## Rattus norvegicus LOC100910067, Bis(5'-nucleosyl)-tetraphosphatase [asymmetrical] [D3ZH27]

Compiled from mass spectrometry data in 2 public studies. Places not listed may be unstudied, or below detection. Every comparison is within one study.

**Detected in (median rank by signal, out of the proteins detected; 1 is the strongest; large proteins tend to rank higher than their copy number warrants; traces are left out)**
- cerebrospinal fluid  no. 530 of 990 (1 study)
- primitive heart tube  no. 4600 of 7100 (1 study)
- heart primordium  no. 4700 of 7200 (1 study)